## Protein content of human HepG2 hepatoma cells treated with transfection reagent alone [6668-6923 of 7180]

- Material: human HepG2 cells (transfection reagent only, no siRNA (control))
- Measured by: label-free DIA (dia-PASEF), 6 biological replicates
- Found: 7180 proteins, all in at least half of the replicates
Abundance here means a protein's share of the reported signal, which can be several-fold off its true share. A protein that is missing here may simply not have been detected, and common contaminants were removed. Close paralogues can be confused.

| symbol | accession | protein name | amount (ppm) | detected in |
| --- | --- | --- | --- | --- |
| AP4B1 | Q9Y6B7 | AP-4 complex subunit beta-1 | 5.8 | 6/6 |
| YOD1 | Q5VVQ6 | Ubiquitin thioesterase OTU1 | 5.8 | 6/6 |
| TERF1 | P54274 | Telomeric repeat-binding factor 1 | 5.8 | 6/6 |
| TSPYL2 | Q9H2G4 | Testis-specific Y-encoded-like protein 2 | 5.8 | 6/6 |
| UQCC3 | Q6UW78 | Ubiquinol-cytochrome-c reductase complex assembly factor 3 | 5.8 | 6/6 |
| SUSD2 | Q9UGT4 | Sushi domain-containing protein 2 | 5.7 | 6/6 |
| ING1 | Q9UK53 | Inhibitor of growth protein 1 | 5.7 | 6/6 |
| CCND1 | P24385 | G1/S-specific cyclin-D1 | 5.7 | 6/6 |
| SLC29A3 | Q9BZD2 | Equilibrative nucleoside transporter 3 | 5.7 | 6/6 |
| AFAP1 | Q8N556 | Actin filament-associated protein 1 | 5.7 | 6/6 |
| POLL | Q9UGP5 | DNA polymerase lambda | 5.7 | 6/6 |
| MTMR3 | Q13615 | Phosphatidylinositol-3,5-bisphosphate 3-phosphatase MTMR3 | 5.7 | 6/6 |
| RCBTB1 | Q8NDN9 | RCC1 and BTB domain-containing protein 1 | 5.7 | 6/6 |
| AADAT | Q8N5Z0 | Kynurenine/alpha-aminoadipate aminotransferase, mitochondrial | 5.7 | 6/6 |
| ABL1 | P00519 | Tyrosine-protein kinase ABL1 | 5.7 | 6/6 |
| LZTS3 | O60299 | Leucine zipper putative tumor suppressor 3 | 5.7 | 6/6 |
| TTC21B | Q7Z4L5 | Tetratricopeptide repeat protein 21B | 5.7 | 5/6 |
| XPA | P23025 | DNA repair protein complementing XP-A cells | 5.7 | 6/6 |
| RAD9A | Q99638 | Cell cycle checkpoint control protein RAD9A | 5.7 | 6/6 |
| IL13RA1 | P78552 | Interleukin-13 receptor subunit alpha-1 | 5.7 | 6/6 |
| NADK | O95544 | NAD kinase | 5.6 | 6/6 |
| VPS39 | Q96JC1 | Vam6/Vps39-like protein | 5.6 | 6/6 |
| CAMKK2 | Q96RR4 | Calcium/calmodulin-dependent protein kinase kinase 2 | 5.6 | 6/6 |
| GTSE1 | Q9NYZ3 | G2 and S phase-expressed protein 1 | 5.6 | 6/6 |
| CNTROB | Q8N137 | Centrobin | 5.6 | 6/6 |
| RUFY3 | Q7L099 | Protein RUFY3 | 5.6 | 6/6 |
| ZCCHC4 | Q9H5U6 | rRNA N(6)-adenosine-methyltransferase ZCCHC4 | 5.6 | 6/6 |
| POT1 | Q9NUX5 | Protection of telomeres protein 1 | 5.6 | 5/6 |
| AGTPBP1 | Q9UPW5 | Cytosolic carboxypeptidase 1 | 5.6 | 6/6 |
| FAM241B | Q96D05 | Protein FAM241B | 5.6 | 6/6 |
| POLI | Q9UNA4 | DNA polymerase iota | 5.6 | 6/6 |
| ANKRD11 | Q6UB99 | Ankyrin repeat domain-containing protein 11 | 5.6 | 6/6 |
| ZNF670 | Q9BS34 | Zinc finger protein 670 | 5.6 | 6/6 |
| TUBGCP5 | Q96RT8 | Gamma-tubulin complex component 5 | 5.6 | 6/6 |
| PRKCZ | Q05513 | Protein kinase C zeta type | 5.6 | 6/6 |
| TRMT2B | Q96GJ1 | tRNA (uracil-5-)-methyltransferase homolog B | 5.6 | 6/6 |
| DAPK1 | P53355 | Death-associated protein kinase 1 | 5.6 | 6/6 |
| BGN | P21810 | Biglycan | 5.6 | 6/6 |
| SPIRE1 | Q08AE8 | Protein spire homolog 1 | 5.6 | 6/6 |
| SEC16B | Q96JE7 | Protein transport protein Sec16B | 5.6 | 4/6 |
| SRGAP1 | Q7Z6B7 | SLIT-ROBO Rho GTPase-activating protein 1 | 5.5 | 6/6 |
| NDST1 | P52848 | Bifunctional heparan sulfate N-deacetylase/N-sulfotransferase 1 | 5.5 | 6/6 |
| SLC13A3 | Q8WWT9 | Na(+)/dicarboxylate cotransporter 3 | 5.5 | 6/6 |
| CENPS | Q8N2Z9 | Centromere protein S | 5.5 | 6/6 |
| ASAP1 | Q9ULH1 | Arf-GAP with SH3 domain, ANK repeat and PH domain-containing protein 1 | 5.5 | 6/6 |
| LIG4 | P49917 | DNA ligase 4 | 5.5 | 6/6 |
| MIB2 | Q96AX9 | E3 ubiquitin-protein ligase MIB2 | 5.5 | 6/6 |
| F2RL1 | P55085 | Proteinase-activated receptor 2 | 5.5 | 6/6 |
| LRP4 | O75096 | Low-density lipoprotein receptor-related protein 4 | 5.5 | 6/6 |
| ATG2B | Q96BY7 | Autophagy-related protein 2 homolog B | 5.5 | 6/6 |
| ASB3 | Q9Y575 | Ankyrin repeat and SOCS box protein 3 | 5.5 | 6/6 |
| ENGASE | Q8NFI3 | Cytosolic endo-beta-N-acetylglucosaminidase | 5.5 | 6/6 |
| ZNF276 | Q8N554 | Zinc finger protein 276 | 5.5 | 6/6 |
| TOR2A | Q5JU69 | Torsin-2A | 5.5 | 6/6 |
| PPM1D | O15297 | Protein phosphatase 1D | 5.5 | 6/6 |
| TANGO6 | Q9C0B7 | Transport and Golgi organization protein 6 homolog | 5.5 | 6/6 |
| VPS13D | Q5THJ4 | Intermembrane lipid transfer protein VPS13D | 5.5 | 6/6 |
| GPBP1 | Q86WP2 | Vasculin | 5.4 | 6/6 |
| TCEAL1 | Q15170 | Transcription elongation factor A protein-like 1 | 5.4 | 6/6 |
| RFWD3 | Q6PCD5 | E3 ubiquitin-protein ligase RFWD3 | 5.4 | 6/6 |
| ENC1 | O14682 | Ectoderm-neural cortex protein 1 | 5.4 | 6/6 |
| GPATCH2 | Q9NW75 | G patch domain-containing protein 2 | 5.4 | 5/6 |
| SLC22A23 | A1A5C7 | Solute carrier family 22 member 23 | 5.4 | 6/6 |
| JRKL | Q9Y4A0 | Jerky protein homolog-like | 5.4 | 6/6 |
| ID1 | P41134 | DNA-binding protein inhibitor ID-1 | 5.4 | 5/6 |
| IFT172 | Q9UG01 | Intraflagellar transport protein 172 homolog | 5.4 | 6/6 |
| GSTM4 | Q03013 | Glutathione S-transferase Mu 4 | 5.4 | 6/6 |
| ZNF646 | O15015 | Zinc finger protein 646 | 5.4 | 6/6 |
| BCOR | Q6W2J9 | BCL-6 corepressor | 5.4 | 6/6 |
| EVI5 | O60447 | Ecotropic viral integration site 5 protein homolog | 5.4 | 6/6 |
| OFD1 | O75665 | Centriole and centriolar satellite protein OFD1 | 5.4 | 6/6 |
| PJA2 | O43164 | E3 ubiquitin-protein ligase Praja-2 | 5.4 | 6/6 |
| ZNF813 | Q6ZN06 | Zinc finger protein 813 | 5.4 | 6/6 |
| PANX1 | Q96RD7 | Pannexin-1 | 5.4 | 6/6 |
| AP5Z1 | O43299 | AP-5 complex subunit zeta-1 | 5.3 | 6/6 |
| PRR12 | Q9ULL5 | Proline-rich protein 12 | 5.3 | 6/6 |
| PLAGL2 | Q9UPG8 | Zinc finger protein PLAGL2 | 5.3 | 6/6 |
| TTC33 | Q6PID6 | Tetratricopeptide repeat protein 33 | 5.3 | 6/6 |
| PLD2 | O14939 | Phospholipase D2 | 5.3 | 6/6 |
| CASKIN2 | Q8WXE0 | Caskin-2 | 5.3 | 6/6 |
| VPS13B | Q7Z7G8 | Intermembrane lipid transfer protein VPS13B | 5.3 | 6/6 |
| MBTPS1 | Q14703 | Membrane-bound transcription factor site-1 protease | 5.3 | 6/6 |
| DIS3L | Q8TF46 | DIS3-like exonuclease 1 | 5.2 | 6/6 |
| HYCC2 | Q8IXS8 | Hyccin 2 | 5.2 | 6/6 |
| DNA2 | P51530 | DNA replication ATP-dependent helicase/nuclease DNA2 | 5.2 | 6/6 |
| NEU3 | Q9UQ49 | Sialidase-3 | 5.2 | 6/6 |
| DAGLA | Q9Y4D2 | Diacylglycerol lipase-alpha | 5.2 | 5/6 |
| BRAF | P15056 | Serine/threonine-protein kinase B-raf | 5.2 | 6/6 |
| PUS3 | Q9BZE2 | tRNA pseudouridine(38/39) synthase | 5.2 | 6/6 |
| UVSSA | Q2YD98 | UV-stimulated scaffold protein A | 5.2 | 6/6 |
| SACS | Q9NZJ4 | Sacsin | 5.2 | 6/6 |
| RINL | Q6ZS11 | Ras and Rab interactor-like protein | 5.2 | 6/6 |
| RIOK3 | O14730 | Serine/threonine-protein kinase RIO3 | 5.2 | 6/6 |
| THAP4 | Q8WY91 | Peroxynitrite isomerase THAP4 | 5.2 | 6/6 |
| MTHFR | P42898 | Methylenetetrahydrofolate reductase (NADPH) | 5.2 | 6/6 |
| SHROOM2 | Q13796 | Protein Shroom2 | 5.2 | 6/6 |
| PCNT | O95613 | Pericentrin | 5.2 | 6/6 |
| FAAP100 | Q0VG06 | Fanconi anemia core complex-associated protein 100 | 5.2 | 5/6 |
| CYP3A5 | P20815 | Cytochrome P450 3A5 | 5.2 | 5/6 |
| CRCP | O75575 | DNA-directed RNA polymerase III subunit RPC9 | 5.2 | 6/6 |
| OGDHL | Q9ULD0 | 2-oxoglutarate dehydrogenase-like, mitochondrial | 5.2 | 6/6 |
| SCOC | Q9UIL1 | Short coiled-coil protein | 5.2 | 6/6 |
| ZKSCAN8 | Q15776 | Zinc finger protein with KRAB and SCAN domains 8 | 5.1 | 6/6 |
| CCDC71 | Q8IV32 | Coiled-coil domain-containing protein 71 | 5.1 | 6/6 |
| FKBP1B | P68106 | Peptidyl-prolyl cis-trans isomerase FKBP1B | 5.1 | 5/6 |
| DHX32 | Q7L7V1 | Putative pre-mRNA-splicing factor ATP-dependent RNA helicase DHX32 | 5.1 | 6/6 |
| PBLD | P30039 | Phenazine biosynthesis-like domain-containing protein | 5.1 | 6/6 |
| MIS12 | Q9H081 | Protein MIS12 homolog | 5.1 | 4/6 |
| ITPKC | Q96DU7 | Inositol-trisphosphate 3-kinase C | 5.1 | 6/6 |
| PTPN3 | P26045 | Tyrosine-protein phosphatase non-receptor type 3 | 5.1 | 6/6 |
| NRIP1 | P48552 | Nuclear receptor-interacting protein 1 | 5.1 | 6/6 |
| PARP9 | Q8IXQ6 | Protein mono-ADP-ribosyltransferase PARP9 | 5.1 | 6/6 |
| SNX13 | Q9Y5W8 | Sorting nexin-13 | 5.1 | 6/6 |
| ESRRA | P11474 | Steroid hormone receptor ERR1 | 5.1 | 6/6 |
| LRP8 | Q14114 | Low-density lipoprotein receptor-related protein 8 | 5 | 6/6 |
| CCDC82 | Q8N4S0 | Coiled-coil domain-containing protein 82 | 5 | 6/6 |
| COL9A2 | Q14055 | Collagen alpha-2(IX) chain | 5 | 6/6 |
| ZZZ3 | Q8IYH5 | ZZ-type zinc finger-containing protein 3 | 5 | 6/6 |
| METTL21A | Q8WXB1 | Protein N-lysine methyltransferase METTL21A | 5 | 6/6 |
| TBCK | Q8TEA7 | TBC domain-containing protein kinase-like protein | 5 | 6/6 |
| C18orf21 | Q32NC0 | UPF0711 protein C18orf21 | 5 | 6/6 |
| BICRA | Q9NZM4 | BRD4-interacting chromatin-remodeling complex-associated protein | 5 | 6/6 |
| HLA-B | P01889 | HLA class I histocompatibility antigen, B alpha chain | 5 | 6/6 |
| IRAK4 | Q9NWZ3 | Interleukin-1 receptor-associated kinase 4 | 5 | 6/6 |
| GRK5 | P34947 | G protein-coupled receptor kinase 5 | 5 | 6/6 |
| JUNB | P17275 | Transcription factor JunB | 5 | 5/6 |
| KLF13 | Q9Y2Y9 | Krueppel-like factor 13 | 5 | 6/6 |
| ACP5 | P13686 | Tartrate-resistant acid phosphatase type 5 | 5 | 5/6 |
| COCH | O43405 | Cochlin | 5 | 6/6 |
| NR2C1 | P13056 | Nuclear receptor subfamily 2 group C member 1 | 5 | 6/6 |
| BRAP | Q7Z569 | BRCA1-associated protein | 4.9 | 6/6 |
| SHKBP1 | Q8TBC3 | SH3KBP1-binding protein 1 | 4.9 | 4/6 |
| PGM2L1 | Q6PCE3 | Glucose 1,6-bisphosphate synthase | 4.9 | 6/6 |
| WDR7 | Q9Y4E6 | WD repeat-containing protein 7 | 4.9 | 6/6 |
| BAZ2B | Q9UIF8 | Bromodomain adjacent to zinc finger domain protein 2B | 4.9 | 6/6 |
| SPRY1 | O43609 | Protein sprouty homolog 1 | 4.9 | 6/6 |
| RNASE4 | P34096 | Ribonuclease 4 | 4.9 | 6/6 |
| CTBS | Q01459 | Di-N-acetylchitobiase | 4.9 | 6/6 |
| RAD51 | Q06609 | DNA repair protein RAD51 homolog 1 | 4.9 | 6/6 |
| TBC1D2B | Q9UPU7 | TBC1 domain family member 2B | 4.9 | 6/6 |
| PABIR1 | Q96E09 | PPP2R1A-PPP2R2A-interacting phosphatase regulator 1 | 4.9 | 6/6 |
| BACH1 | O14867 | Transcription regulator protein BACH1 | 4.9 | 6/6 |
| ZNF518A | Q6AHZ1 | Zinc finger protein 518A | 4.8 | 6/6 |
| PRMT9 | Q6P2P2 | Protein arginine N-methyltransferase 9 | 4.8 | 6/6 |
| GPAM | Q9HCL2 | Glycerol-3-phosphate acyltransferase 1, mitochondrial | 4.8 | 6/6 |
| GTF3C6 | Q969F1 | General transcription factor 3C polypeptide 6 | 4.8 | 6/6 |
| ERRFI1 | Q9UJM3 | ERBB receptor feedback inhibitor 1 | 4.8 | 6/6 |
| TMC7 | Q7Z402 | Transmembrane channel-like protein 7 | 4.8 | 6/6 |
| SIRPA | P78324 | Tyrosine-protein phosphatase non-receptor type substrate 1 | 4.8 | 6/6 |
| FBXO17 | Q96EF6 | F-box only protein 17 | 4.8 | 6/6 |
| SLC16A6 | O15403 | Monocarboxylate transporter 7 | 4.8 | 6/6 |
| PRDM2 | Q13029 | PR domain zinc finger protein 2 | 4.8 | 6/6 |
| BLTP2 | Q14667 | Bridge-like lipid transfer protein family member 2 | 4.8 | 6/6 |
| ALS2 | Q96Q42 | Alsin | 4.8 | 6/6 |
| MNT | Q99583 | Max-binding protein MNT | 4.8 | 5/6 |
| NOTCH2 | Q04721 | Neurogenic locus notch homolog protein 2 | 4.7 | 6/6 |
| FLCN | Q8NFG4 | Folliculin | 4.7 | 6/6 |
| ZNF3 | P17036 | Zinc finger protein 3 | 4.7 | 6/6 |
| FAM204A | Q9H8W3 | Protein FAM204A | 4.7 | 6/6 |
| SUCO | Q9UBS9 | SUN domain-containing ossification factor | 4.7 | 6/6 |
| SP1 | P08047 | Transcription factor Sp1 | 4.7 | 6/6 |
| APAF1 | O14727 | Apoptotic protease-activating factor 1 | 4.7 | 6/6 |
| RBM41 | Q96IZ5 | RNA-binding protein 41 | 4.7 | 6/6 |
| FZD6 | O60353 | Frizzled-6 | 4.7 | 6/6 |
| SLC35F2 | Q8IXU6 | Solute carrier family 35 member F2 | 4.7 | 6/6 |
| SLC9A6 | Q92581 | Sodium/hydrogen exchanger 6 | 4.7 | 6/6 |
| EPC1 | Q9H2F5 | Enhancer of polycomb homolog 1 | 4.7 | 6/6 |
| DIPK1A | Q5T7M9 | Divergent protein kinase domain 1A | 4.6 | 6/6 |
| SMIM24 | O75264 | Small integral membrane protein 24 | 4.6 | 6/6 |
| PRR14L | Q5THK1 | Protein PRR14L | 4.6 | 6/6 |
| CCNE1 | P24864 | G1/S-specific cyclin-E1 | 4.6 | 6/6 |
| JMY | Q8N9B5 | Junction-mediating and -regulatory protein | 4.6 | 6/6 |
| RAPGEF2 | Q9Y4G8 | Rap guanine nucleotide exchange factor 2 | 4.6 | 6/6 |
| PCGF5 | Q86SE9 | Polycomb group RING finger protein 5 | 4.6 | 6/6 |
| FPGT | O14772 | Fucose-1-phosphate guanylyltransferase | 4.6 | 5/6 |
| VPS41 | P49754 | Vacuolar protein sorting-associated protein 41 homolog | 4.5 | 6/6 |
| RFXAP | O00287 | Regulatory factor X-associated protein | 4.5 | 6/6 |
| TSPYL4 | Q9UJ04 | Testis-specific Y-encoded-like protein 4 | 4.5 | 6/6 |
| C1orf50 | Q9BV19 | Uncharacterized protein C1orf50 | 4.5 | 5/6 |
| STAP2 | Q9UGK3 | Signal-transducing adaptor protein 2 | 4.5 | 6/6 |
| ADNP2 | Q6IQ32 | Activity-dependent neuroprotector homeobox protein 2 | 4.5 | 6/6 |
| ZNF746 | Q6NUN9 | Zinc finger protein 746 | 4.5 | 5/6 |
| USP31 | Q70CQ4 | Ubiquitin carboxyl-terminal hydrolase 31 | 4.5 | 6/6 |
| PIGN | O95427 | GPI ethanolamine phosphate transferase 1 | 4.5 | 6/6 |
| ZMYM1 | Q5SVZ6 | Zinc finger MYM-type protein 1 | 4.5 | 6/6 |
| CIAO2B | Q9Y3D0 | Cytosolic iron-sulfur assembly component 2B | 4.5 | 6/6 |
| KCNJ10 | P78508 | ATP-sensitive inward rectifier potassium channel 10 | 4.5 | 6/6 |
| AP5B1 | Q2VPB7 | AP-5 complex subunit beta-1 | 4.5 | 6/6 |
| VGLL4 | Q14135 | Transcription cofactor vestigial-like protein 4 | 4.5 | 5/6 |
| ADCK5 | Q3MIX3 | Uncharacterized aarF domain-containing protein kinase 5 | 4.5 | 6/6 |
| MAN2A2 | P49641 | Alpha-mannosidase 2x | 4.5 | 6/6 |
| CLEC3B | P05452 | Tetranectin | 4.4 | 6/6 |
| LIPC | P11150 | Hepatic triacylglycerol lipase | 4.4 | 6/6 |
| PLEKHO2 | Q8TD55 | Pleckstrin homology domain-containing family O member 2 | 4.4 | 5/6 |
| PRAG1 | Q86YV5 | Inactive tyrosine-protein kinase PRAG1 | 4.4 | 6/6 |
| ZFC3H1 | O60293 | Zinc finger C3H1 domain-containing protein | 4.4 | 6/6 |
| PYCARD | Q9ULZ3 | Apoptosis-associated speck-like protein containing a CARD | 4.4 | 5/6 |
| BRCA2 | P51587 | Breast cancer type 2 susceptibility protein | 4.4 | 6/6 |
| VSIG10L | Q86VR7 | V-set and immunoglobulin domain-containing protein 10-like | 4.4 | 6/6 |
| SYNE4 | Q8N205 | Nesprin-4 | 4.4 | 6/6 |
| RXYLT1 | Q9Y2B1 | Ribitol-5-phosphate xylosyltransferase 1 | 4.4 | 6/6 |
| PPDPF | Q9H3Y8 | Pancreatic progenitor cell differentiation and proliferation factor | 4.4 | 6/6 |
| RASA2 | Q15283 | Ras GTPase-activating protein 2 | 4.4 | 6/6 |
| SLC27A1 | Q6PCB7 | Long-chain fatty acid transport protein 1 | 4.4 | 6/6 |
| ZFTRAF1 | P0DTL6 | Zinc finger TRAF-type-containing protein 1 | 4.4 | 6/6 |
| ZXDC | Q2QGD7 | Zinc finger protein ZXDC | 4.4 | 6/6 |
| WDR45 | Q9Y484 | WD repeat domain phosphoinositide-interacting protein 4 | 4.4 | 5/6 |
| KRIT1 | O00522 | Krev interaction trapped protein 1 | 4.4 | 6/6 |
| NRXN1 | Q9ULB1 | Neurexin-1 | 4.4 | 4/6 |
| YAF2 | Q8IY57 | YY1-associated factor 2 | 4.4 | 6/6 |
| RGS10 | O43665 | Regulator of G-protein signaling 10 | 4.3 | 6/6 |
| WNK4 | Q96J92 | Serine/threonine-protein kinase WNK4 | 4.3 | 6/6 |
| CENPI | Q92674 | Centromere protein I | 4.3 | 6/6 |
| GPR108 | Q9NPR9 | Protein GPR108 | 4.3 | 6/6 |
| GAB1 | Q13480 | GRB2-associated-binding protein 1 | 4.3 | 6/6 |
| LCORL | Q8N3X6 | Ligand-dependent nuclear receptor corepressor-like protein | 4.3 | 6/6 |
| KBTBD2 | Q8IY47 | Kelch repeat and BTB domain-containing protein 2 | 4.3 | 6/6 |
| SLF2 | Q8IX21 | SMC5-SMC6 complex localization factor protein 2 | 4.3 | 6/6 |
| TBC1D31 | Q96DN5 | TBC1 domain family member 31 | 4.3 | 6/6 |
| SMG5 | Q9UPR3 | Nonsense-mediated mRNA decay factor SMG5 | 4.3 | 6/6 |
| C3orf38 | Q5JPI3 | Uncharacterized protein C3orf38 | 4.3 | 6/6 |
| TRAF6 | Q9Y4K3 | TNF receptor-associated factor 6 | 4.3 | 6/6 |
| GIGYF1 | O75420 | GRB10-interacting GYF protein 1 | 4.3 | 6/6 |
| TSC22D4 | Q9Y3Q8 | TSC22 domain family protein 4 | 4.3 | 6/6 |
| DTX2 | Q86UW9 | Probable E3 ubiquitin-protein ligase DTX2 | 4.3 | 5/6 |
| IFIH1 | Q9BYX4 | Interferon-induced helicase C domain-containing protein 1 | 4.3 | 5/6 |
| CRTC3 | Q6UUV7 | CREB-regulated transcription coactivator 3 | 4.3 | 6/6 |
| MOSPD1 | Q9UJG1 | Motile sperm domain-containing protein 1 | 4.3 | 5/6 |
| HECTD4 | Q9Y4D8 | Probable E3 ubiquitin-protein ligase HECTD4 | 4.2 | 6/6 |
| ADAMTSL4 | Q6UY14 | ADAMTS-like protein 4 | 4.2 | 6/6 |
| MICOS13 | Q5XKP0 | MICOS complex subunit MIC13 | 4.2 | 6/6 |
| STX2 | P32856 | Syntaxin-2 | 4.2 | 6/6 |
| UBXN2A | P68543 | UBX domain-containing protein 2A | 4.2 | 6/6 |
| ANK1 | P16157 | Ankyrin-1 | 4.2 | 6/6 |
| PTS | Q03393 | 6-pyruvoyl tetrahydrobiopterin synthase | 4.2 | 6/6 |
| N4BP2 | Q86UW6 | NEDD4-binding protein 2 | 4.2 | 6/6 |
| FIGN | Q5HY92 | Fidgetin | 4.2 | 6/6 |
| GLCE | O94923 | D-glucuronyl C5-epimerase | 4.2 | 6/6 |
| ISG20 | Q96AZ6 | Interferon-stimulated gene 20 kDa protein | 4.2 | 6/6 |
| ZNF652 | Q9Y2D9 | Zinc finger protein 652 | 4.2 | 6/6 |
| WRAP73 | Q9P2S5 | WD repeat-containing protein WRAP73 | 4.2 | 6/6 |
| LOXHD1 | Q8IVV2 | Lipoxygenase homology domain-containing protein 1 | 4.2 | 3/6 |
| CNOT8 | Q9UFF9 | CCR4-NOT transcription complex subunit 8 | 4.2 | 6/6 |
| PHKA1 | P46020 | Phosphorylase b kinase regulatory subunit alpha, skeletal muscle isoform | 4.2 | 6/6 |
| FADS3 | Q9Y5Q0 | Fatty acid desaturase 3 | 4.2 | 6/6 |
| CGREF1 | Q99674 | Cell growth regulator with EF hand domain protein 1 | 4.2 | 6/6 |
| NPRL3 | Q12980 | GATOR1 complex protein NPRL3 | 4.1 | 6/6 |
| TLE5 | Q08117 | TLE family member 5 | 4.1 | 5/6 |
| DCAF12 | Q5T6F0 | DDB1- and CUL4-associated factor 12 | 4.1 | 6/6 |
| SERAC1 | Q96JX3 | Protein SERAC1 | 4.1 | 6/6 |
| SLC35F5 | Q8WV83 | Solute carrier family 35 member F5 | 4.1 | 5/6 |
| NPC1L1 | Q9UHC9 | NPC1-like intracellular cholesterol transporter 1 | 4.1 | 6/6 |
| TBC1D7 | Q9P0N9 | TBC1 domain family member 7 | 4.1 | 6/6 |
| CDK18 | Q07002 | Cyclin-dependent kinase 18 | 4.1 | 6/6 |
| NUDT2 | P50583 | Bis(5'-nucleosyl)-tetraphosphatase [asymmetrical] | 4.1 | 6/6 |
| DOLK | Q9UPQ8 | Dolichol kinase | 4 | 6/6 |